Title: Homo sapiens AEN, Apoptosis-enhancing nuclease

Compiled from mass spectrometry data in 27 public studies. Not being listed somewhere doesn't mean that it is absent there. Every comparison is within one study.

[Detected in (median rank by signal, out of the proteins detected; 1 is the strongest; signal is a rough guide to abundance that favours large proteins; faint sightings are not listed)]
• 1321N1 cells  #5100 of 11000 (1 study)
• K029A cells  #4100 of 6600 (1 study)
• HCT116 cells  #5800 of 11000 (1 study)
• A549 cells  #5100 of 8000 (2 studies, 4900 to 5300)
• HAP1 cells  #5500 of 8100 (2 studies, 5000 to 6000)
• HEK293 cells  #7500 of 11000 (1 study)

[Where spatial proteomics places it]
• nucleus, including nucleolus  HCC827 cells

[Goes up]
• riboflavin-deficient vs 1 µM riboflavin medium, 144 h, in human A375 melanoma cells: 1.6-fold (n=5)
• NS1 G184R vs NS1 G184 virus (dsRNA-binding mutant, F103/M106 background), in human A549 cells: quantified only in dsRBD mutant FM G184R (n=6)
• influenza A virus infection (18 h) vs mock, in human A549 cells: 1.5-fold (n=3)
• covalent PIN1 inhibitor CL41 vs DMSO, in cultured human cells: 1.6-fold (n=2)
• FBL knockdown vs scrambled control, 96 h, in cultured human cells: 1.3-fold (n=3)
• auxin-induced UPF1 depletion (24 h) vs DMSO, in human HCT116 cells with auxin-inducible degron-tagged UPF1: 1.9-fold (n=4)
• hypoxia (1% O2, 1 week) vs normoxia (21% O2), in human HEK293 wild-type cells: 7.2-fold (n=3)
• narciclasine (24 h) vs DMSO, in human HMC3 microglial cells: 3.8-fold (n=3)
• 8 uM Bortezomib (4 h) vs untreated, proliferative cells, in human IMR90 lung fibroblasts: 2.4-fold (n=4)
• 8 uM Bortezomib (4 h) vs untreated, senescent cells, in human IMR90 lung fibroblasts: 2.7-fold (n=4)
• chronic BRAF-inhibitor resistant vs parental, both DMSO-treated, in human K029A melanoma cells: 1.3-fold (n=3)
• pitavastatin plus GGPP vs pitavastatin alone, in BRAF-inhibitor resistant cells, in human K029A melanoma cells: 2.1-fold (n=3)
• TBXT-inhibiting DARPin D4 vs control DARPin E3_5, both with non-targeting sgRNA, in human UM-Chor1 chordoma cells expressing Cas9: 1.8-fold (n=3)
• TBXT-inhibiting DARPin D4 vs control DARPin E3_5, both with IGFBP3 knockout, in human UM-Chor1 chordoma cells expressing Cas9: 1.6-fold (n=3)

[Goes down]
• A. baumannii outer membrane vesicles (100 μg/ml, 3 h) vs PBS, in human A549 lung epithelial cells: 1.9-fold (n=5)
• Torin vs DMSO, in cultured human cells (FamC set): 2.9-fold (n=4)
• Torin plus CK2 inhibitor vs Torin alone, in cultured human cells (FamC set): 2.3-fold (n=4)
• Torin vs DMSO, in cultured human cells (FamB set): 2.4-fold (n=4)
• embryoid body differentiation vs undifferentiated stem cells, in embryoid bodies differentiated from human H9 embryonic stem cells vs human H9 embryonic stem cells: 1.6-fold (n=3)
• embryoid body differentiation vs undifferentiated stem cells, in embryoid bodies differentiated from human HS980 embryonic stem cells vs human HS980 embryonic stem cells: 2-fold (n=3)
• replicative senescent vs proliferative, both ATP-supplemented, in NP-40-insoluble fraction of human IMR90 lung fibroblasts: 2.2-fold (n=4)
• Inflachromene (5 days) vs untreated, in proliferative early-passage human IMR90 lung fibroblasts: 3.2-fold (n=3)
• DMAG-17 (3 days) vs untreated, in proliferative early-passage human IMR90 lung fibroblasts: quantified only in untreated (n=3)
• serum starvation (0.01% FBS, 1 day) vs complete medium, in proliferative early-passage human IMR90 lung fibroblasts: quantified only in untreated (n=3)
• day 7 of neuronal induction vs undifferentiated iPSCs, in human iPSC-derived cells carrying doxycycline-inducible NGN2, cultured feeder-free: quantified only in iPSC (n=3)
• day 14 of neuronal induction vs undifferentiated iPSCs, in human iPSC-derived cells carrying doxycycline-inducible NGN2, cultured feeder-free: quantified only in iPSC (n=3)
• day 17 of differentiation vs day 0, in human induced pluripotent stem cells differentiated into keratinocytes in culture: quantified only in Day 0 (n=5)
• day 3 of neuronal differentiation vs undifferentiated iPSCs, in human KOLF2.1J iPSCs differentiated into neurons in culture: 3.3-fold (n=5)
• day 7 of neuronal differentiation vs undifferentiated iPSCs, in human KOLF2.1J iPSCs differentiated into neurons in culture: 4.9-fold (n=5)
• day 10 of neuronal differentiation vs undifferentiated iPSCs, in human KOLF2.1J iPSCs differentiated into neurons in culture: quantified only in day 0 (n=5)
• day 21 of neuronal differentiation vs undifferentiated iPSCs, in human KOLF2.1J iPSCs differentiated into neurons in culture: quantified only in day 0 (n=5)
• day 28 of neuronal differentiation vs undifferentiated iPSCs, in human KOLF2.1J iPSCs differentiated into neurons in culture: quantified only in day 0 (n=5)
• pitavastatin (24 h) vs DMSO, in BRAF-inhibitor resistant cells, in human K029A melanoma cells: 2.3-fold (n=3)
• pitavastatin (24 h) vs DMSO, in LacZ-expressing cells, in chronically BRAF-inhibitor adapted human K029A melanoma cells: 1.7-fold (n=3)
• compound T (48 h) vs DMSO, in human LNCaP cells: 2-fold (n=3)
• hypoxia vs normoxia, both at pH 7.4, in human SW1222 colorectal cancer cells: 3.5-fold (n=3)
• tRNALeu(TAA) transfection vs no tRNA, both with 100 nM camptothecin, in human TOV-112D ovarian cancer cells treated with transfection reagent: 1.8-fold (n=3)
• 2% DMSO vs N2B27 medium without DMSO, in human naive pluripotent stem cells differentiated in 2D culture toward trophectoderm: 1.8-fold

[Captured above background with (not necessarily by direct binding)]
• GFP-NRBP1 pull-down vs wild-type cells (no GFP), both treated with 0.5 M sorbitol for 30 min, in anti-GFP pull-downs from human HEK293 cells: 2.6-fold (n=5, technical repeats)